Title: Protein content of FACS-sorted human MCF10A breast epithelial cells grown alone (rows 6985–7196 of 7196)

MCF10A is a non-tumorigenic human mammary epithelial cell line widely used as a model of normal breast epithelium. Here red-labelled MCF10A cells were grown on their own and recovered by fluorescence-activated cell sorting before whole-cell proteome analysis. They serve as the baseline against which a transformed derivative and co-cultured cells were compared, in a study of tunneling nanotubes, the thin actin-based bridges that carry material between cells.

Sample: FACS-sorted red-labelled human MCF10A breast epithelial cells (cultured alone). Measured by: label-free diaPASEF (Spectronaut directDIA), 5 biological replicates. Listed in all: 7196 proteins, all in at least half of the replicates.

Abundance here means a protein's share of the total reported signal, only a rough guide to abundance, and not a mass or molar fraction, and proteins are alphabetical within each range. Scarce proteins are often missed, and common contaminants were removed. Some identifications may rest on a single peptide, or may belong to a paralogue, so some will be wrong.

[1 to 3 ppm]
• ABHD18, Protein ABHD18 [Q0P651]
• ABHD5, 1-acylglycerol-3-phosphate O-acyltransferase ABHD5 [Q8WTS1]
• ABL1, Tyrosine-protein kinase ABL1 [P00519]
• ADIPOQ, Adiponectin [Q15848]
• AEBP2, Zinc finger protein AEBP2 [Q6ZN18]
• AGTPBP1, Cytosolic carboxypeptidase 1 [Q9UPW5]
• AKAP7, A-kinase anchor protein 7 isoform gamma [Q9P0M2]
• AKTIP, AKT-interacting protein [Q9H8T0]
• ANKS1B, Ankyrin repeat and sterile alpha motif domain-containing protein 1B [Q7Z6G8]
• ANO8, Anoctamin-8 [Q9HCE9]
• ANTXR2, Anthrax toxin receptor 2 [P58335]
• AP5Z1, AP-5 complex subunit zeta-1 [O43299]
• ARG1, Arginase-1 [P05089]
• ARHGAP26, Rho GTPase-activating protein 26 [Q9UNA1]
• ARHGEF17, Rho guanine nucleotide exchange factor 17 [Q96PE2]
• ARL13B, ADP-ribosylation factor-like protein 13B [Q3SXY8]
• ARMCX5, Armadillo repeat-containing X-linked protein 5 [Q6P1M9]
• ASNSD1, Asparagine synthetase domain-containing protein 1 [Q9NWL6]
• BBS9, Protein PTHB1 [Q3SYG4]
• BICRAL, BRD4-interacting chromatin-remodeling complex-associated protein-like [Q6AI39]
• BLM, RecQ-like DNA helicase BLM [P54132]
• BLOC1S5, Biogenesis of lysosome-related organelles complex 1 subunit 5 [Q8TDH9]
• C16orf87, UPF0547 protein C16orf87 [Q6PH81]
• C19orf53, Leydig cell tumor 10 kDa protein homolog [Q9UNZ5]
• C7orf25, UPF0415 protein C7orf25 [Q9BPX7]
• CCDC152, Coiled-coil domain-containing protein 152 [Q4G0S7]
• CCDC9B, Coiled-coil domain-containing protein 9B [Q6ZUT6]
• CDA, Cytidine deaminase [P32320]
• CDKN1A, Cyclin-dependent kinase inhibitor 1 [P38936]
• CEP120, Centrosomal protein of 120 kDa [Q8N960]
• CEP131, Centrosomal protein of 131 kDa [Q9UPN4]
• CEP152, Centrosomal protein of 152 kDa [O94986]
• CEP250, Centrosome-associated protein CEP250 [Q9BV73]
• CFB, Complement factor B [P00751]
• CHD6, Chromodomain-helicase-DNA-binding protein 6 [Q8TD26]
• CHST3, Carbohydrate sulfotransferase 3 [Q7LGC8]
• CMC4, Cx9C motif-containing protein 4 [P56277]
• CMTM6, CKLF-like MARVEL transmembrane domain-containing protein 6 [Q9NX76]
• CSNK1G1, Casein kinase I isoform gamma-1 [Q9HCP0]
• CTNNA2, Catenin alpha-2 [P26232]
• DCBLD1, Discoidin, CUB and LCCL domain-containing protein 1 [Q8N8Z6]
• DCUN1D2, DCN1-like protein 2 [Q6PH85]
• DHX40, Probable ATP-dependent RNA helicase DHX40 [Q8IX18]
• DIPK1A, Divergent protein kinase domain 1A [Q5T7M9]
• DNAJB5, DnaJ homolog subfamily B member 5 [O75953]
• DNAJB9, DnaJ homolog subfamily B member 9 [Q9UBS3]
• DTX2, Probable E3 ubiquitin-protein ligase DTX2 [Q86UW9]
• ELOF1, Transcription elongation factor 1 homolog [P60002]
• ELOVL6, Very long chain fatty acid elongase 6 [Q9H5J4]
• EPB41L4B, Band 4.1-like protein 4B [Q9H329]
• EPM2AIP1, EPM2A-interacting protein 1 [Q7L775]
• EVL, Ena/VASP-like protein [Q9UI08]
• FBN2, Fibrillin-2 [P35556]
• FBXL17, F-box/LRR-repeat protein 17 [Q9UF56]
• FOXJ2, Forkhead box protein J2 [Q9P0K8]
• FUT3/FUT6/FUT5, 3-galactosyl-N-acetylglucosaminide 4-alpha-L-fucosyltransferase FUT3 [P21217]
• GLIPR2, Golgi-associated plant pathogenesis-related protein 1 [Q9H4G4]
• GPN3, GPN-loop GTPase 3 [Q9UHW5]
• GPR155, Lysosomal cholesterol signaling protein [Q7Z3F1]
• GPSM1, G-protein-signaling modulator 1 [Q86YR5]
• HDAC5, Histone deacetylase 5 [Q9UQL6]
• HERPUD1, Homocysteine-responsive endoplasmic reticulum-resident ubiquitin-like domain member 1 protein [Q15011]
• IFIT3, Interferon-induced protein with tetratricopeptide repeats 3 [O14879]
• IGFBP7, Insulin-like growth factor-binding protein 7 [Q16270]
• ING1, Inhibitor of growth protein 1 [Q9UK53]
• JUN, Transcription factor Jun [P05412]
• KANSL1, KAT8 regulatory NSL complex subunit 1 [Q7Z3B3]
• KANSL2, KAT8 regulatory NSL complex subunit 2 [Q9H9L4]
• KDM8, Bifunctional peptidase and arginyl-hydroxylase JMJD5 [Q8N371]
• KIF23, Kinesin-like protein KIF23 [Q02241]
• KLF5, Krueppel-like factor 5 [Q13887]
• KLHL18, Kelch-like protein 18 [O94889]
• KLHL29, Kelch-like protein 29 [Q96CT2]
• KLHL5, Kelch-like protein 5 [Q96PQ7]
• LAMB2, Laminin subunit beta-2 [P55268]
• LARP6, La-related protein 6 [Q9BRS8]
• LCOR, Ligand-dependent corepressor [Q96JN0]
• LIN37, Protein lin-37 homolog [Q96GY3]
• LMO4, LIM domain transcription factor LMO4 [P61968]
• LRRC42, Leucine-rich repeat-containing protein 42 [Q9Y546]
• LRRC74A, Leucine-rich repeat-containing protein 74A [Q0VAA2]
• LY6K, Lymphocyte antigen 6K [Q17RY6]
• MAFK, Transcription factor MafK [O60675]
• MARK1, Serine/threonine-protein kinase MARK1 [Q9P0L2]
• MBIP, MAP3K12-binding inhibitory protein 1 [Q9NS73]
• MELK, Maternal embryonic leucine zipper kinase [Q14680]
• MFSD14A, Hippocampus abundant transcript 1 protein [Q96MC6]
• MFSD8, Major facilitator superfamily domain-containing protein 8 [Q8NHS3]
• MKRN1, E3 ubiquitin-protein ligase makorin-1 [Q9UHC7]
• MLLT10, Protein AF-10 [P55197]
• MRC2, C-type mannose receptor 2 [Q9UBG0]
• MT1X, Metallothionein-1X [P80297]
• MTCL2, Microtubule cross-linking factor 2 [O94964]
• MTFR1L, Mitochondrial fission regulator 1-like [Q9H019]
• MYO5C, Unconventional myosin-Vc [Q9NQX4]
• NBR1, Next to BRCA1 gene 1 protein [Q14596]
• NCOA2, Nuclear receptor coactivator 2 [Q15596]
• NFATC2IP, NFATC2-interacting protein [Q8NCF5]
• NGRN, Neugrin [Q9NPE2]
• NOTCH2NLR/NOTCH2NLB/NOTCH2NLC/…, Notch homolog 2 N-terminal-like protein R [A0A096LNW5]
• OBI1, ORC ubiquitin ligase 1 [Q5W0B1]
• OCC1, Overexpressed in colon carcinoma 1 protein [Q8TAD7]
• OGFOD2, 2-oxoglutarate and iron-dependent oxygenase domain-containing protein 2 [Q6N063]
• OTUD5, OTU domain-containing protein 5 [Q96G74]
• P2RX4, P2X purinoceptor 4 [Q99571]
• PAAT, ATPase PAAT [Q9H8K7]
• PACS2, Phosphofurin acidic cluster sorting protein 2 [Q86VP3]
• PAM, Peptidyl-glycine alpha-amidating monooxygenase [P19021]
• PDE8A, High affinity cAMP-specific and IBMX-insensitive 3',5'-cyclic phosphodiesterase 8A [O60658]
• PDZD2, PDZ domain-containing protein 2 [O15018]
• PHF1, PHD finger protein 1 [O43189]
• PLA2G4B/JMJD7, Cytosolic phospholipase A2 beta [P0C869]
• PLEKHG5, Pleckstrin homology domain-containing family G member 5 [O94827]
• PLEKHM2, Pleckstrin homology domain-containing family M member 2 [Q8IWE5]
• PMF1, Polyamine-modulated factor 1 [Q6P1K2]
• PMS2P11, Putative postmeiotic segregation increased 2-like protein 11 [Q13670]
• POLI, DNA polymerase iota [Q9UNA4]
• POLL, DNA polymerase lambda [Q9UGP5]
• PPP1R13B, Apoptosis-stimulating of p53 protein 1 [Q96KQ4]
• PRKD1, Serine/threonine-protein kinase D1 [Q15139]
• PRKD3, Serine/threonine-protein kinase D3 [O94806]
• PWWP2B, PWWP domain-containing protein 2B [Q6NUJ5]
• RAD51D, DNA repair protein RAD51 homolog 4 [O75771]
• RC3H1, Roquin-1 [Q5TC82]
• RFXAP, Regulatory factor X-associated protein [O00287]
• RIN2, Ras and Rab interactor 2 [Q8WYP3]
• RLF, Zinc finger protein Rlf [Q13129]
• RMI1, RecQ-mediated genome instability protein 1 [Q9H9A7]
• RNF13, E3 ubiquitin-protein ligase RNF13 [O43567]
• RNF135, E3 ubiquitin-protein ligase RNF135 [Q8IUD6]
• RNF149, E3 ubiquitin-protein ligase RNF149 [Q8NC42]
• RNF34, E3 ubiquitin-protein ligase RNF34 [Q969K3]
• RTN4R, Reticulon-4 receptor [Q9BZR6]
• SASH1, SAM and SH3 domain-containing protein 1 [O94885]
• SCAI, Protein SCAI [Q8N9R8]
• SCLT1, Sodium channel and clathrin linker 1 [Q96NL6]
• SCMH1, Polycomb protein SCMH1 [Q96GD3]
• SESN2, Sestrin-2 [P58004]
• SH2D2A, SH2 domain-containing protein 2A [Q9NP31]
• SHROOM3, Protein Shroom3 [Q8TF72]
• SIN3B, Paired amphipathic helix protein Sin3b [O75182]
• SLC35A1, CMP-sialic acid transporter [P78382]
• SLC39A7, Zinc transporter SLC39A7 [Q92504]
• SLC41A1, Solute carrier family 41 member 1 [Q8IVJ1]
• SMIM8, Small integral membrane protein 8 [Q96KF7]
• SP110, Sp110 nuclear body protein [Q9HB58]
• SP2, Transcription factor Sp2 [Q02086]
• SPATA20, Spermatogenesis-associated protein 20 [Q8TB22]
• SSH1, Protein phosphatase Slingshot homolog 1 [Q8WYL5]
• SSX2IP, Afadin- and alpha-actinin-binding protein [Q9Y2D8]
• ST13P4, Putative protein FAM10A4 [Q8IZP2]
• SUFU, Suppressor of fused homolog [Q9UMX1]
• SYT8, Synaptotagmin-8 [Q8NBV8]
• TCEAL4, Transcription elongation factor A protein-like 4 [Q96EI5]
• TEAD4, Transcriptional enhancer factor TEF-3 [Q15561]
• THAP4, Peroxynitrite isomerase THAP4 [Q8WY91]
• TIMM8B, Mitochondrial import inner membrane translocase subunit Tim8 B [Q9Y5J9]
• TLE5, TLE family member 5 [Q08117]
• TMEM128, Transmembrane protein 128 [Q5BJH2]
• TMEM50B, Transmembrane protein 50B [P56557]
• TMUB2, Transmembrane and ubiquitin-like domain-containing protein 2 [Q71RG4]
• TNK1, Non-receptor tyrosine-protein kinase TNK1 [Q13470]
• TRAF3IP1, TRAF3-interacting protein 1 [Q8TDR0]
• TRAF6, TNF receptor-associated factor 6 [Q9Y4K3]
• TRIM41, E3 ubiquitin-protein ligase TRIM41 [Q8WV44]
• TRMT13, tRNA:m(4)X modification enzyme TRM13 homolog [Q9NUP7]
• TTC33, Tetratricopeptide repeat protein 33 [Q6PID6]
• TTC39B, Tetratricopeptide repeat protein 39B [Q5VTQ0]
• TTF1, Transcription termination factor 1 [Q15361]
• TULP3, Tubby-related protein 3 [O75386]
• TWSG1, Twisted gastrulation protein homolog 1 [Q9GZX9]
• TXNDC11, Thioredoxin domain-containing protein 11 [Q6PKC3]
• ULBP3, UL16-binding protein 3 [Q9BZM4]
• USP1, Ubiquitin carboxyl-terminal hydrolase 1 [O94782]
• USP30, Ubiquitin carboxyl-terminal hydrolase 30 [Q70CQ3]
• USP46, Ubiquitin carboxyl-terminal hydrolase 46 [P62068]
• USP54, Ubiquitin carboxyl-terminal hydrolase 54 [Q70EL1]
• VAMP4, Vesicle-associated membrane protein 4 [O75379]
• WDR62, WD repeat-containing protein 62 [O43379]
• WIPI1, WD repeat domain phosphoinositide-interacting protein 1 [Q5MNZ9]
• YAE1, Protein YAE1 homolog [Q9NRH1]
• YAF2, YY1-associated factor 2 [Q8IY57]
• ZCCHC2, Zinc finger CCHC domain-containing protein 2 [Q9C0B9]
• ZDHHC7, Palmitoyltransferase ZDHHC7 [Q9NXF8]
• ZFP64, Zinc finger protein 64 [Q9NTW7]
• ZFYVE27, Protrudin [Q5T4F4]
• ZMAT5, Zinc finger matrin-type protein 5 [Q9UDW3]
• ZNF217, Zinc finger protein 217 [O75362]
• ZNF292, Zinc finger protein 292 [O60281]
• ZNF511, Zinc finger protein 511 [Q8NB15]
• ZNHIT1, Zinc finger HIT domain-containing protein 1 [O43257]

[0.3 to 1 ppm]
• ANAPC11, Anaphase-promoting complex subunit 11 [Q9NYG5]
• CASTOR2, Cytosolic arginine sensor for mTORC1 subunit 2 [A6NHX0]
• CAV2, Caveolin-2 [P51636]
• CENPS, Centromere protein S [Q8N2Z9]
• CLN3, Battenin [Q13286]
• DUSP22, Dual specificity protein phosphatase 22 [Q9NRW4]
• FAHD2B, Oxaloacetate tautomerase FAHD2B, mitochondrial [Q6P2I3]
• JAG1, Protein jagged-1 [P78504]
• LTBP1, Latent-transforming growth factor beta-binding protein 1 [Q14766]
• METAP1D, Methionine aminopeptidase 1D, mitochondrial [Q6UB28]
• ORMDL3, ORM1-like protein 3 [Q8N138]
• RYBP, RING1 and YY1-binding protein [Q8N488]
• SF3B5, Splicing factor 3B subunit 5 [Q9BWJ5]
• SLC2A13, Proton myo-inositol cotransporter [Q96QE2]
• TM4SF1, Transmembrane 4 L6 family member 1 [P30408]
• TMEM175, Endosomal/lysosomal proton channel TMEM175 [Q9BSA9]
• TRANK1, TPR and ankyrin repeat-containing protein 1 [O15050]
• UCK1, Uridine-cytidine kinase 1 [Q9HA47]
• WASHC2C, WASH complex subunit 2C [Q9Y4E1]

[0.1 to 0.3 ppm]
• PID1, PTB-containing, cubilin and LRP1-interacting protein [Q7Z2X4]
• USP33, Ubiquitin carboxyl-terminal hydrolase 33 [Q8TEY7]